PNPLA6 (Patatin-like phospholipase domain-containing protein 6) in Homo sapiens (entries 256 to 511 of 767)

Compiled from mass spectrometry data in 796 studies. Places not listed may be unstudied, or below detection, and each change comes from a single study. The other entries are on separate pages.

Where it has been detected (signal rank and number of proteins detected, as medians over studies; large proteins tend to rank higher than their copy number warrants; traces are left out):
- DLD-1 cells — no. 3000 of 7800 (4 studies, 2900 to 3400)
- liver — no. 2400 of 4900 (15 studies, middle half 2200 to 2700)
- frontal cortex — no. 2200 of 3900 (4 studies, 1400 to 3900)
- brain endothelial cells — no. 3200 of 8500 (1 study)
- HCT116 cells — no. 2700 of 6100 (22 studies, middle half 2300 to 3100)
- QH cells — no. 2100 of 3500 (1 study)
- MIA PaCa-2 cells — no. 2700 of 6100 (8 studies, middle half 2200 to 3000)
- LNCaP cells — no. 2700 of 6100 (6 studies, 1800 to 5100)
- AML cells — no. 2700 of 6000 (1 study)
- pancreatic stroma — no. 2500 of 5300 (1 study)
- limbal epithelial stem cells — no. 2200 of 4100 (1 study)
- A549 cells — no. 2900 of 7100 (20 studies, middle half 2600 to 3400)
- KM12SM cells — no. 2800 of 6700 (1 study)
- SH-SY5Y cells — no. 3100 of 8000 (10 studies, middle half 2500 to 4200)
- coronary artery smooth muscle cells — no. 2100 of 3700 (2 studies, 1900 to 2400)
- keratinocytes — no. 2300 of 4400 (2 studies)
- iPSC-derived astrocytes (Homo sapiens with JC polyomavirus) — no. 3000 of 7600 (1 study)
- foreskin fibroblasts — no. 2500 of 4900 (2 studies, 1600 to 3300)
- GAMG cells — no. 2900 of 7000 (2 studies, 2600 to 3300)
- jejunal enteroids — no. 2900 of 6700 (1 study)
- trophoblast stem cells — no. 2600 of 5200 (2 studies, 2100 to 3000)
- endometrium — no. 2200 of 4000 (1 study)
- adipocytes — no. 2000 of 3000 (1 study)
- melanoma — no. 3000 of 7400 (2 studies, 2300 to 3800)
- fibroblasts (Homo sapiens with Human betaherpesvirus 5) — no. 2900 of 6900 (1 study)
- RD cells — no. 3100 of 7700 (2 studies, 2600 to 3600)
- OVCAR-8 cells — no. 2800 of 6000 (1 study)
- HaCaT cells — no. 3300 of 8400 (3 studies, 2900 to 3900)
- SKOV3-IP1 cells — no. 2800 of 6300 (1 study)
- GSC456 glioblastoma stem cells — no. 3000 of 7000 (1 study)
- cerebellum — no. 2000 of 3300 (1 study)
- medulloblastoma tumor — no. 3300 of 8300 (1 study)
- tumor-associated macrophages — no. 2400 of 4700 (2 studies, 1500 to 3400)
- T47D cells — no. 3000 of 6900 (1 study)
- hTERT RPE-1 cells — no. 3200 of 7800 (2 studies, 1600 to 4800)
- high-grade glioma — no. 2100 of 3500 (2 studies, 1400 to 2800)
- SK-MEL-239 cells — no. 2500 of 4700 (1 study)
- U251 cells — no. 2900 of 6600 (2 studies, 2500 to 3400)
- osteosarcoma cells — no. 3000 of 7100 (1 study)
- HepG2 cells — no. 3000 of 6700 (17 studies, middle half 2500 to 3500)
- paraganglioma — no. 2100 of 3500 (1 study)
- OV81.2 cells — no. 3100 of 7200 (1 study)
- SK-N-SH cells (Homo sapiens with Severe acute respiratory syndrome coronavirus 2) — no. 2500 of 4600 (1 study)
- HFF-1 cells (Homo sapiens with Monkeypox virus) — no. 2000 of 3000 (1 study)
- 2-cell embryo — no. 2800 of 6100 (1 study)
- DKFZ-BT40 cells — no. 2700 of 5600 (1 study)
- aortic endothelial cells — no. 3400 of 8600 (1 study)
- SK-N-SH cells — no. 2100 of 3300 (1 study)
- esophagus — no. 2800 of 5900 (2 studies, 2800 to 2900)
- T cells — no. 2600 of 5100 (3 studies, 2600 to 2700)
- medulloblastoma — no. 3200 of 7700 (2 studies, 3200 to 3300)
- THP-1 cells — no. 2500 of 4600 (6 studies, 2000 to 4300)
- HUVEC-CS cells — no. 2800 of 5900 (1 study)
- platelets — no. 2200 of 3600 (2 studies, 2100 to 2300)
- Caco-2 cells — no. 2700 of 5200 (3 studies, 1900 to 3100)
- epithelial cells — no. 2000 of 2900 (1 study)
- hepatocyte spheroids — no. 2100 of 3200 (3 studies, 2100 to 2400)
- SNU-387 cells — no. 3000 of 6300 (2 studies, 2500 to 3400)
- umbilical vein endothelial cells — no. 2900 of 5900 (3 studies, 2800 to 3600)
- gingival fibroblasts (Homo sapiens with Human alphaherpesvirus 1) — no. 2700 of 5200 (1 study)
- gastric cancer cell lines — no. 3200 of 7500 (1 study)
- A549-ACE2 cells (Homo sapiens with Severe acute respiratory syndrome-related coronavirus) — no. 2800 of 5700 (1 study)
- CD4+ CAR-T cells — no. 2700 of 5100 (1 study)
- MelJuso cells — no. 2200 of 3400 (1 study)
- peripheral blood leukemia cells — no. 2800 of 5600 (3 studies, 2100 to 2900)
- LGG275 astrocytoma cells — no. 2800 of 5300 (1 study)
- prostate cancer organoids — no. 3200 of 7100 (1 study)
- RKO cells — no. 3200 of 7000 (5 studies, 2400 to 4600)
- A375 cells — no. 2900 of 6000 (12 studies, middle half 2000 to 3600)
- premotor cortex — no. 2300 of 3700 (1 study)
- SW480 cells — no. 3300 of 7400 (6 studies, 2700 to 5600)
- mesenchymal stem cells — no. 3000 of 6300 (3 studies, 1600 to 3000)
- SNU-C5 cells (Homo sapiens with Escherichia coli) — no. 3600 of 9100 (1 study)
- ovarian tumor — no. 3300 of 7300 (3 studies, 1800 to 3800)
- OCI-Ly1 cells — no. 3400 of 7900 (1 study)
- HSMM-C3 cells — no. 2500 of 4100 (1 study)
- NIH:OVCAR-3 cells — no. 2700 of 4900 (1 study)
- colon organoids — no. 2800 of 5400 (2 studies, 1300 to 4400)
- skin — no. 2800 of 5200 (3 studies, 2100 to 3400)
- MOLM-13 cells — no. 3400 of 7600 (2 studies, 3100 to 3600)
- Panc-1 cells — no. 3100 of 6600 (5 studies, 2100 to 4600)
- skin organoid epidermis — no. 3300 of 7100 (1 study)
- MCF7 cells — no. 3400 of 7800 (11 studies, middle half 3100 to 4300)
- COR-L24 cells — no. 3600 of 8500 (1 study)
- tumor — no. 3100 of 6200 (1 study)
- GP2d cells — no. 3100 of 6200 (1 study)
- HPAF-II cells — no. 2700 of 4900 (1 study)
- temporal artery — no. 2500 of 4200 (1 study)
- iPSC-derived cardiac cells — no. 3200 of 6800 (1 study)
- LX-2 cells — no. 3400 of 7300 (2 studies, 2800 to 3900)
- pancreatic tumor — no. 3600 of 8200 (2 studies, 2100 to 5100)
- MD55A3 cells — no. 3500 of 7700 (1 study)
- BJ-5ta cells — no. 3200 of 6400 (1 study)
- UM-UC-3 cells — no. 2600 of 4100 (2 studies, 2000 to 3100)
- H4 neuroglioma cells — no. 2400 of 3500 (1 study)
- breast — no. 3200 of 6600 (2 studies, 2900 to 3600)
- induced pluripotent stem cells — no. 3500 of 7700 (14 studies, middle half 2800 to 4200)
- SW480 and SW620 cells — no. 2400 of 3700 (1 study)
- occipital artery — no. 2600 of 4200 (1 study)
- Huh7 cells (Homo sapiens with MERS coronavirus) — no. 3300 of 6900 (1 study)
- A549 cells (Homo sapiens with Influenza B virus) — no. 2900 of 5300 (1 study)
- Huh7 cells (Homo sapiens with SARS coronavirus) — no. 3200 of 6500 (1 study)
- lentoid bodies — no. 3800 of 8700 (1 study)
- IMR-90 cells — no. 3500 of 7500 (1 study)
- CD34+ hematopoietic stem/progenitor cells — no. 3400 of 7000 (1 study)
- SK-N-BE(2) cells — no. 3000 of 5600 (1 study)
- Capan-2 cells — no. 2900 of 4900 (1 study)
- NB4 cells — no. 2500 of 3800 (1 study)
- colon goblet cells — no. 3400 of 6800 (1 study)
- SNU-C5 cells — no. 3700 of 8000 (1 study)
- leukemic stem/progenitor cells — no. 3600 of 7800 (1 study)
- ChiPS4 cells — no. 2500 of 3900 (1 study)
- N/TERT keratinocytes — no. 2800 of 4700 (1 study)
- cancer cell lines — no. 3400 of 6900 (2 studies, 2300 to 4600)
- cerebral organoids — no. 3500 of 7200 (4 studies, 2900 to 4400)
- KGN cells — no. 2800 of 4600 (2 studies, 2700 to 2900)
- Jurkat cells — no. 3600 of 7500 (9 studies, middle half 3300 to 4100)
- carotid atherosclerotic plaque — no. 2800 of 4400 (1 study)
- myotubes — no. 2900 of 4800 (1 study)
- U2OS cells — no. 3400 of 6700 (10 studies, middle half 2800 to 3700)
- prostate cancer cells — no. 4100 of 9600 (1 study)
- brainstem — no. 2600 of 4000 (1 study)
- HFF cells infected with parasites (Toxoplasma gondii with Homo sapiens) — no. 2600 of 4000 (1 study)
- myocardium — no. 3200 of 6000 (1 study)
- SUM159PT cells — no. 3300 of 6200 (2 studies, 2500 to 4100)
- SD-1 cells — no. 3200 of 5700 (1 study)
- ovarian carcinoma — no. 2800 of 4400 (1 study)
- DU145 cells — no. 3300 of 6200 (2 studies, 2900 to 3600)
- DAOY cells — no. 3200 of 5900 (2 studies, 3000 to 3500)
- RH36 cells — no. 2800 of 4300 (1 study)
- NBL-S cells — no. 2600 of 3900 (1 study)
- HPAC cells — no. 3300 of 6100 (1 study)
- left ventricle — no. 3300 of 6200 (3 studies, 2200 to 3400)
- Flp-In T-REx 293 cells — no. 3900 of 8300 (1 study)
- Ramos cells — no. 3500 of 6700 (2 studies, 3400 to 3500)
- differentiated neural progenitor cells — no. 3300 of 5900 (1 study)
- iPSC-derived neurons — no. 3700 of 7500 (4 studies, 1700 to 4700)
- OVCAR-3 cells — no. 4000 of 8700 (2 studies, 3200 to 4700)
- Caco-2 cells (Homo sapiens with Severe acute respiratory syndrome coronavirus 2) — no. 3100 of 5200 (3 studies, 2600 to 3100)
- stem cell-derived cardiomyocyte aggregates — no. 2700 of 4000 (1 study)
- NT2-D1 cells — no. 3000 of 5000 (1 study)
- LNCaP AI cells — no. 3500 of 6700 (1 study)
- RCC4 cells — no. 3400 of 6300 (1 study)
- trophectoderm-like cells — no. 4000 of 8600 (1 study)
- cardiac fibroblasts — no. 2700 of 3900 (1 study)
- HEK293T cells — no. 3700 of 7200 (9 studies, middle half 3400 to 4400)
- lung tumor — no. 3500 of 6600 (3 studies, 2700 to 3500)
- iPSC-derived neuronal cells — no. 3800 of 7600 (1 study)
- skull bone marrow — no. 2900 of 4300 (1 study)
- induced neurons — no. 3800 of 7600 (3 studies, 3200 to 4100)
- CD4+CCR6+ T cells — no. 3100 of 5000 (1 study)
- iPSC-derived neural cells — no. 4000 of 8300 (1 study)
- SW620 cells — no. 3800 of 7300 (2 studies, 3700 to 3800)
- Huh7 cells (Homo sapiens with Severe acute respiratory syndrome coronavirus 2) — no. 3800 of 7600 (1 study)
- colorectal tumor — no. 4000 of 8000 (2 studies, 2600 to 5300)
- SK-MEL-2 cells — no. 3600 of 6600 (1 study)
- Burkitt lymphoma tumor — no. 3100 of 4900 (1 study)
- naive pluripotent stem cells — no. 2900 of 4300 (1 study)
- stem cell-derived cerebral organoids — no. 3300 of 5600 (1 study)
- U1 cells (Homo sapiens with Human immunodeficiency virus 1) — no. 3600 of 6400 (1 study)
- cortical organoids — no. 3100 of 4900 (3 studies, 2500 to 3900)
- HT-29 cells — no. 4100 of 8600 (2 studies, 3700 to 4600)
- Panc 10.05 cells — no. 3300 of 5500 (1 study)
- colorectal adenoma — no. 3200 of 5200 (2 studies, 2800 to 3600)
- A1847 cells — no. 3000 of 4400 (1 study)
- iPSC-derived myoblasts — no. 3400 of 5700 (1 study)
- primary hepatocytes — no. 3300 of 5400 (2 studies, 3100 to 3400)
- HCT-15 cells — no. 3300 of 5400 (1 study)
- iPSC-derived midbrain progenitor cells — no. 3700 of 6700 (1 study)
- KM12 cells — no. 3300 of 5500 (2 studies, 2700 to 3900)
- glioma stem cells — no. 4200 of 8500 (2 studies, 4000 to 4300)
- EOL-1 cells — no. 3500 of 5900 (1 study)
- embryoid bodies — no. 3900 of 7200 (1 study)
- brain organoids (Homo sapiens with Oropouche virus) — no. 3300 of 5200 (1 study)
- KM12L4a cells — no. 3400 of 5600 (1 study)
- A-498 cells — no. 3900 of 7400 (1 study)
- Calu-3 cells — no. 3900 of 7400 (2 studies, 2800 to 5100)
- iPSC-derived cardiomyocyte differentiation culture — no. 3000 of 4400 (1 study)
- skeletal muscle — no. 3200 of 4900 (2 studies, 3000 to 3400)
- blood neutrophils — no. 3200 of 4800 (2 studies, 2900 to 3400)
- VL-17A cells — no. 3600 of 6100 (1 study)
- WM239A cells — no. 3900 of 7200 (1 study)
- HPNE cells — no. 3200 of 4900 (1 study)
- NCI-H292 cells — no. 3600 of 6000 (1 study)
- HEK293 cells — no. 4000 of 7300 (16 studies, middle half 2800 to 4700)
- EBC-1 cells — no. 3900 of 7100 (1 study)
- lung microvascular endothelial cells — no. 3100 of 4600 (1 study)
- U937 cells — no. 3900 of 6800 (2 studies, 3400 to 4300)
- midbrain organoids — no. 3700 of 6300 (1 study)
- SW1463 cells — no. 4300 of 8600 (1 study)
- left atrium — no. 3400 of 5300 (1 study)
- K562 cells — no. 4100 of 7700 (8 studies, middle half 3300 to 4600)
- 293T cells (Homo sapiens with Severe acute respiratory syndrome coronavirus 2) — no. 4100 of 7600 (1 study)
- 293T cells — no. 4100 of 7600 (1 study)
- exocrine pancreas — no. 3900 of 6700 (1 study)
- pelvis — no. 3500 of 5400 (1 study)
- mobilized peripheral blood CD34+ cells — no. 4300 of 8300 (1 study)
- KBM-7 cells — no. 4100 of 7500 (1 study)
- skull — no. 3400 of 5100 (1 study)
- tonsil — no. 3400 of 5000 (1 study)
- OE33 cells — no. 3500 of 5500 (1 study)
- UT-7 cells — no. 3700 of 5900 (1 study)
- HL-60 cells — no. 3600 of 5700 (3 studies, 2900 to 3900)
- right atrium — no. 3500 of 5200 (2 studies, 3400 to 3600)
- NCI-H1568 cells — no. 4100 of 7200 (1 study)
- NALM-6 cells — no. 4400 of 8100 (1 study)
- MM6 cells — no. 3700 of 5900 (1 study)
- MEL202 R625G-DEG cells — no. 4300 of 7900 (1 study)
- Ewing sarcoma cells — no. 4200 of 7300 (1 study)
- H441 cells — no. 4300 of 7700 (2 studies, 4200 to 4500)
- pelvis bone marrow — no. 3700 of 5500 (1 study)
- SK-MEL-147 cells — no. 4400 of 8000 (1 study)
- SK-N-BE(2) cells (Homo sapiens with Human alphaherpesvirus 3) — no. 3700 of 5600 (1 study)
- vertebra bone marrow — no. 3700 of 5400 (1 study)
- vertebra — no. 3700 of 5700 (1 study)
- naive T cells — no. 3600 of 5400 (1 study)
- BLM cells — no. 4400 of 7700 (1 study)
- thoracic aorta — no. 4100 of 6800 (1 study)
- pluripotent stem cells — no. 3800 of 5600 (1 study)
- Huh1 cells — no. 3800 of 5900 (2 studies, 2500 to 5200)
- KG-1a cells — no. 3900 of 6000 (1 study)
- NCI-H660 cells — no. 4900 of 9500 (1 study)
- LS174T cells — no. 3900 of 6000 (1 study)
- A431 cells — no. 4500 of 8000 (2 studies, 4100 to 4900)
- ME-1 cells — no. 3800 of 5800 (1 study)
- SCaBER cells — no. 3700 of 5400 (1 study)
- Ewing sarcoma xenograft tumors (Homo sapiens with Mus musculus) — no. 3800 of 5600 (1 study)
- EGI-1 cells — no. 3900 of 5800 (1 study)
- memory T cells — no. 3800 of 5500 (1 study)
- tumor pericytes — no. 3800 of 5600 (1 study)
- MM.1S cells — no. 4300 of 7100 (2 studies, 4000 to 4700)
- Mono-Mac-6 cells — no. 4000 of 6000 (1 study)
- KG-1 cells — no. 4000 of 6000 (1 study)
- OCI-AML2 cells — no. 4100 of 6100 (1 study)
- KCNR cells — no. 4900 of 8700 (1 study)
- SaOS-2 cells — no. 4400 of 7000 (1 study)
- LS1034 cells — no. 4700 of 7900 (1 study)
- QBI-293 cells — no. 4500 of 7000 (1 study)
- head and neck squamous cell carcinoma tumor — no. 5200 of 9200 (1 study)
- LPS141 cells — no. 4400 of 6600 (1 study)
- fibroblasts (Homo sapiens with human cytomegalovirus) — no. 4400 of 6600 (1 study)
- MCF7 and T47D cells — no. 4700 of 7400 (1 study)
- Mast97 cells — no. 5100 of 8700 (1 study)
- H460 cells — no. 4400 of 6500 (1 study)
- mammary xenograft tumor (Homo sapiens with Mus musculus) — no. 5000 of 8300 (1 study)
- HAP1 cells — no. 4700 of 7200 (5 studies, 3600 to 5300)
- T-REx-293 cells — no. 5200 of 8900 (1 study)
- transplanted colon organoids — no. 4500 of 6700 (1 study)
- MAST109 cells — no. 5200 of 8700 (1 study)
- BE(2)-C cells — no. 4800 of 7400 (1 study)
- SEM cells — no. 5100 of 8100 (1 study)
- hippocampal graft (Homo sapiens with Mus musculus) — no. 5000 of 7600 (1 study)
- T-ALL cells — no. 5000 of 7500 (1 study)
- lymphoma cell lines — no. 5600 of 9100 (1 study)
- iPSC-derived dopaminergic neurons — no. 5500 of 8800 (1 study)
- Merkel cell carcinoma xenograft tumor (Homo sapiens with Mus musculus) — no. 7000 of 11000 (1 study)